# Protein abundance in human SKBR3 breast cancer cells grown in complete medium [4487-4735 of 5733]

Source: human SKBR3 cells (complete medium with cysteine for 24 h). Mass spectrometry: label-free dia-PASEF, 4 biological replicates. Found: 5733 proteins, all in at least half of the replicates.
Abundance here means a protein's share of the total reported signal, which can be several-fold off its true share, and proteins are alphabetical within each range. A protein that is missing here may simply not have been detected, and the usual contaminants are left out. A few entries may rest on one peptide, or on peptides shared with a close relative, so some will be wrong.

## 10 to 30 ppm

| gene | description |
| --- | --- |
| AAAS | Aladin |
| ABCD1 | ATP-binding cassette sub-family D member 1 |
| ABI2 | Abl interactor 2 |
| AKT2 | RAC-beta serine/threonine-protein kinase |
| ALDH1A3 | Retinaldehyde dehydrogenase 3 |
| ALKBH3 | Alpha-ketoglutarate-dependent dioxygenase alkB homolog 3 |
| ANAPC13 | Anaphase-promoting complex subunit 13 |
| ANKRD10 | Ankyrin repeat domain-containing protein 10 |
| AP1G2 | AP-1 complex subunit gamma-like 2 |
| APPL2 | DCC-interacting protein 13-beta |
| APTX | Aprataxin |
| ARHGAP12 | Rho GTPase-activating protein 12 |
| ARHGAP27 | Rho GTPase-activating protein 27 |
| B4GALT1 | Beta-1,4-galactosyltransferase 1 |
| BACH1 | Transcription regulator protein BACH1 |
| BCAT2 | Branched-chain-amino-acid aminotransferase, mitochondrial |
| BCL2L1 | Bcl-2-like protein 1 |
| BCOR | BCL-6 corepressor |
| BIRC5 | Baculoviral IAP repeat-containing protein 5 |
| BRAP | BRCA1-associated protein |
| BRCC3 | Lys-63-specific deubiquitinase BRCC36 |
| BTAF1 | TATA-binding protein-associated factor 172 |
| C11orf52 | Uncharacterized protein C11orf52 |
| CAMK2D | Calcium/calmodulin-dependent protein kinase type II subunit delta |
| CAMKK1 | Calcium/calmodulin-dependent protein kinase kinase 1 |
| CBX2 | Chromobox protein homolog 2 |
| CCDC174 | Coiled-coil domain-containing protein 174 |
| CCZ1B/CCZ1 | Vacuolar fusion protein CCZ1 homolog B |
| CERS6 | Ceramide synthase 6 |
| CETN3 | Centrin-3 |
| CFAP20 | Cilia- and flagella-associated protein 20 |
| CHEK2 | Serine/threonine-protein kinase Chk2 |
| COG8 | Conserved oligomeric Golgi complex subunit 8 |
| COMMD1 | COMM domain-containing protein 1 |
| CPEB4 | Cytoplasmic polyadenylation element-binding protein 4 |
| CRTC3 | CREB-regulated transcription coactivator 3 |
| CRYAB | Alpha-crystallin B chain |
| CTTNBP2NL | CTTNBP2 N-terminal-like protein |
| CYB5R2 | NADH-cytochrome b5 reductase 2 |
| DCAF11 | DDB1- and CUL4-associated factor 11 |
| DDX50 | ATP-dependent RNA helicase DDX50 |
| DDX51 | ATP-dependent RNA helicase DDX51 |
| DEF6 | Differentially expressed in FDCP 6 homolog |
| DHCR7 | 7-dehydrocholesterol reductase |
| DHX29 | ATP-dependent RNA helicase DHX29 |
| DMAC2 | Distal membrane-arm assembly complex protein 2 |
| DNAAF2 | Protein kintoun |
| DNAAF5 | Dynein axonemal assembly factor 5 |
| DNAJC10 | DnaJ homolog subfamily C member 10 |
| DNAJC12 | DnaJ homolog subfamily C member 12 |
| DNAJC19 | Mitochondrial import inner membrane translocase subunit TIM14 |
| DOCK9 | Dedicator of cytokinesis protein 9 |
| ELK1 | ETS domain-containing protein Elk-1 |
| ELP4 | Elongator complex protein 4 |
| EPS8 | Epidermal growth factor receptor kinase substrate 8 |
| ERICH1 | Glutamate-rich protein 1 |
| EXOSC6 | Exosome complex component MTR3 |
| EYA3 | Protein phosphatase EYA3 |
| F3 | Tissue factor |
| FAM234A | Protein FAM234A |
| FAM98A | Protein FAM98A |
| FBLN2 | Fibulin-2 |
| FBXL20 | F-box/LRR-repeat protein 20 |
| FBXO7 | F-box only protein 7 |
| FGD4 | FYVE, RhoGEF and PH domain-containing protein 4 |
| FHIP2A | FHF complex subunit HOOK interacting protein 2A |
| FIGNL1 | Fidgetin-like protein 1 |
| GALNT1 | Polypeptide N-acetylgalactosaminyltransferase 1 |
| GHDC | GH3 domain-containing protein |
| GINS2 | DNA replication complex GINS protein PSF2 |
| GLS | Glutaminase kidney isoform, mitochondrial |
| GMPPA | Mannose-1-phosphate guanylyltransferase regulatory subunit alpha |
| GNAQ | Guanine nucleotide-binding protein G(q) subunit alpha |
| GNG10 | Guanine nucleotide-binding protein G(I)/G(S)/G(O) subunit gamma-10 |
| GORAB | RAB6-interacting golgin |
| GPBP1 | Vasculin |
| GPBP1L1 | Vasculin-like protein 1 |
| GPN1 | GPN-loop GTPase 1 |
| GTF3C1 | General transcription factor 3C polypeptide 1 |
| HDAC4 | Histone deacetylase 4 |
| HDGFL3 | Hepatoma-derived growth factor-related protein 3 |
| HERPUD1 | Homocysteine-responsive endoplasmic reticulum-resident ubiquitin-like domain member 1 protein |
| HINT3 | Adenosine 5'-monophosphoramidase HINT3 |
| HSPA2 | Heat shock-related 70 kDa protein 2 |
| IDH3G | Isocitrate dehydrogenase [NAD] subunit gamma, mitochondrial |
| IFT25 | Intraflagellar transport protein 25 homolog |
| ING1 | Inhibitor of growth protein 1 |
| INO80B | INO80 complex subunit B |
| INTS13 | Integrator complex subunit 13 |
| IP6K1 | Inositol hexakisphosphate kinase 1 |
| IQGAP3 | Ras GTPase-activating-like protein IQGAP3 |
| IRF6 | Interferon regulatory factor 6 |
| KAT5 | Histone acetyltransferase KAT5 |
| LDAF1 | Lipid droplet assembly factor 1 |
| LRP8 | Low-density lipoprotein receptor-related protein 8 |
| LRRC57 | Leucine-rich repeat-containing protein 57 |
| LTN1 | E3 ubiquitin-protein ligase listerin |
| LYRM4 | LYR motif-containing protein 4 |
| MAF1 | Repressor of RNA polymerase III transcription MAF1 homolog |
| MAGOHB | Protein mago nashi homolog 2 |
| MALSU1 | Mitochondrial assembly of ribosomal large subunit protein 1 |
| MANSC1 | MANSC domain-containing protein 1 |
| MAP2K3 | Dual specificity mitogen-activated protein kinase kinase 3 |
| MAPK14 | Mitogen-activated protein kinase 14 |
| MASTL | Serine/threonine-protein kinase greatwall |
| MEAK7 | MTOR-associated protein MEAK7 |
| MED11 | Mediator of RNA polymerase II transcription subunit 11 |
| METTL13 | eEF1A lysine and N-terminal methyltransferase |
| Mgu | Uroporphyrinogen-III synthase |
| MLLT6 | Protein AF-17 |
| MRPL19 | Large ribosomal subunit protein bL19m |
| MRPS10 | Small ribosomal subunit protein uS10m |
| MRPS14 | Small ribosomal subunit protein uS14m |
| MUC1 | Mucin-1 |
| MYBL2 | Myb-related protein B |
| MYLK3 | Myosin light chain kinase 3 |
| NAB2 | NGFI-A-binding protein 2 |
| NCAPD3 | Condensin-2 complex subunit D3 |
| NCLN | BOS complex subunit NCLN |
| NCOA4 | Nuclear receptor coactivator 4 |
| NDUFA12 | NADH dehydrogenase [ubiquinone] 1 alpha subcomplex subunit 12 |
| NDUFA13 | NADH dehydrogenase [ubiquinone] 1 alpha subcomplex subunit 13 |
| NFKBIA | NF-kappa-B inhibitor alpha |
| NFXL1 | NF-X1-type zinc finger protein NFXL1 |
| NIPSNAP3A | Protein NipSnap homolog 3A |
| NME3 | Nucleoside diphosphate kinase 3 |
| NMNAT1 | Nicotinamide/nicotinic acid mononucleotide adenylyltransferase 1 |
| NMRAL1 | NmrA-like family domain-containing protein 1 |
| NOP10 | H/ACA ribonucleoprotein complex subunit 3 |
| NPDC1 | Neural proliferation differentiation and control protein 1 |
| NT5C2 | Cytosolic purine 5'-nucleotidase |
| NUDT22 | Uridine diphosphate glucose pyrophosphatase NUDT22 |
| NUP160 | Nuclear pore complex protein Nup160 |
| NXF1 | Nuclear RNA export factor 1 |
| ODF2 | Outer dense fiber protein 2 |
| ORC3 | Origin recognition complex subunit 3 |
| ORMDL2/ORMDL3/ORMDL1 | ORM1-like protein 2 |
| OSBPL10 | Oxysterol-binding protein-related protein 10 |
| OSBPL11 | Oxysterol-binding protein-related protein 11 |
| OSBPL2 | Oxysterol-binding protein-related protein 2 |
| OSBPL8 | Oxysterol-binding protein-related protein 8 |
| OSBPL9 | Oxysterol-binding protein-related protein 9 |
| OVCA2 | Esterase OVCA2 |
| PANK2 | Pantothenate kinase 2, mitochondrial |
| PANK4 | 4'-phosphopantetheine phosphatase |
| PDCD2 | Programmed cell death protein 2 |
| PIGK | GPI-anchor transamidase |
| PNLIP | Pancreatic triacylglycerol lipase |
| POLR1B | DNA-directed RNA polymerase I subunit RPA2 |
| POP4 | Ribonuclease P protein subunit p29 |
| PPP1R21 | Protein phosphatase 1 regulatory subunit 21 |
| PPP2R5E | Serine/threonine-protein phosphatase 2A 56 kDa regulatory subunit epsilon isoform |
| PRKAB1 | 5'-AMP-activated protein kinase subunit beta-1 |
| PROSER1 | Proline and serine-rich protein 1 |
| PRPF18 | Pre-mRNA-splicing factor 18 |
| PRPF40B | Pre-mRNA-processing factor 40 homolog B |
| PRUNE1 | Exopolyphosphatase PRUNE1 |
| PSMB8 | Proteasome subunit beta type-8 |
| PSMG2 | Proteasome assembly chaperone 2 |
| PSRC1 | Proline/serine-rich coiled-coil protein 1 |
| PTGR1 | Prostaglandin reductase 1 |
| PTP4A1 | Protein tyrosine phosphatase type IVA 1 |
| PTRH1 | Peptidyl-tRNA hydrolase |
| PWWP2B | PWWP domain-containing protein 2B |
| PYGM | Glycogen phosphorylase, muscle form |
| R3HCC1 | R3H and coiled-coil domain-containing protein 1 |
| R3HDM4 | R3H domain-containing protein 4 |
| RAB11FIP3 | Rab11 family-interacting protein 3 |
| RAB23 | Ras-related protein Rab-23 |
| RAB3A | Ras-related protein Rab-3A |
| RB1CC1 | RB1-inducible coiled-coil protein 1 |
| RFC2 | Replication factor C subunit 2 |
| RIDA | 2-iminobutanoate/2-iminopropanoate deaminase |
| RLIG1 | RNA ligase 1 |
| RNF115 | E3 ubiquitin-protein ligase RNF115 |
| S100A1 | Protein S100-A1 |
| SACM1L | Phosphatidylinositol-3-phosphatase SAC1 |
| SAPCD2 | Suppressor APC domain-containing protein 2 |
| SASS6 | Spindle assembly abnormal protein 6 homolog |
| SEC11A | Signal peptidase complex catalytic subunit SEC11A |
| SEC61A1 | Protein transport protein Sec61 subunit alpha isoform 1 |
| SELENOI | Ethanolaminephosphotransferase 1 |
| SERINC1 | Serine incorporator 1 |
| SERPINB8 | Serpin B8 |
| SETX | Probable helicase senataxin |
| SGO1 | Shugoshin 1 |
| SGSH | N-sulphoglucosamine sulphohydrolase |
| SIPA1L1 | Signal-induced proliferation-associated 1-like protein 1 |
| SLC30A1 | Proton-coupled zinc antiporter SLC30A1 |
| SLC38A10 | Solute carrier family 38 member 10 |
| SLC9A2 | Sodium/hydrogen exchanger 2 |
| SMARCAL1 | SWI/SNF-related matrix-associated actin-dependent regulator of chromatin subfamily A-like protein 1 |
| SMCHD1 | Structural maintenance of chromosomes flexible hinge domain-containing protein 1 |
| SMG1 | Serine/threonine-protein kinase SMG1 |
| SNRNP48 | U11/U12 small nuclear ribonucleoprotein 48 kDa protein |
| SNX8 | Sorting nexin-8 |
| SPDEF | SAM pointed domain-containing Ets transcription factor |
| SPIRE1 | Protein spire homolog 1 |
| SPPL2A | Signal peptide peptidase-like 2A |
| STAG1 | Cohesin subunit SA-1 |
| STK38 | Serine/threonine-protein kinase 38 |
| SUMF1 | Formylglycine-generating enzyme |
| SURF4 | Surfeit locus protein 4 |
| SYNJ2 | Synaptojanin-2 |
| TAPBP | Tapasin |
| TBC1D13 | TBC1 domain family member 13 |
| TBRG4 | FAST kinase domain-containing protein 4 |
| TCEAL5/TCEAL3 | Transcription elongation factor A protein-like 5 |
| TCF12 | Transcription factor 12 |
| TELO2 | Telomere length regulation protein TEL2 homolog |
| TERF2 | Telomeric repeat-binding factor 2 |
| TEX10 | Testis-expressed protein 10 |
| TFPT | TCF3 fusion partner |
| TGFBR1 | TGF-beta receptor type-1 |
| TGS1 | Trimethylguanosine synthase |
| THAP4 | Peroxynitrite isomerase THAP4 |
| TIMM21 | Mitochondrial import inner membrane translocase subunit Tim21 |
| TIPIN | TIMELESS-interacting protein |
| TNPO2 | Transportin-2 |
| TP53BP2 | Apoptosis-stimulating of p53 protein 2 |
| TRIL | TLR4 interactor with leucine rich repeats |
| TRIM4 | E3 ubiquitin-protein ligase TRIM4 |
| TRPM4 | Transient receptor potential cation channel subfamily M member 4 |
| TSC2 | Tuberin |
| TTF1 | Transcription termination factor 1 |
| TTK | Dual specificity protein kinase TTK |
| UAP1 | UDP-N-acetylhexosamine pyrophosphorylase |
| UBE2J1 | Ubiquitin-conjugating enzyme E2 J1 |
| UBE2S | Ubiquitin-conjugating enzyme E2 S |
| UBE2Z | Ubiquitin-conjugating enzyme E2 Z |
| USP48 | Ubiquitin carboxyl-terminal hydrolase 48 |
| VEZT | Vezatin |
| VKORC1 | Vitamin K epoxide reductase complex subunit 1 |
| VKORC1L1 | Vitamin K epoxide reductase complex subunit 1-like protein 1 |
| VPS50 | Syndetin |
| VPS52 | Vacuolar protein sorting-associated protein 52 homolog |
| VRK1 | Serine/threonine-protein kinase VRK1 |
| WDR46 | WD repeat-containing protein 46 |
| WDR47 | WD repeat-containing protein 47 |
| WDR62 | WD repeat-containing protein 62 |
| WRAP53 | Telomerase Cajal body protein 1 |
| WWC2 | Protein WWC2 |
| YOD1 | Ubiquitin thioesterase OTU1 |
| YPEL5 | Protein yippee-like 5 |
| ZNF451 | E3 SUMO-protein ligase ZNF451 |
| ZNF460 | Zinc finger protein 460 |
| ZNF48 | Zinc finger protein 48 |
| ZNF511 | Zinc finger protein 511 |
| ZNF552 | Zinc finger protein 552 |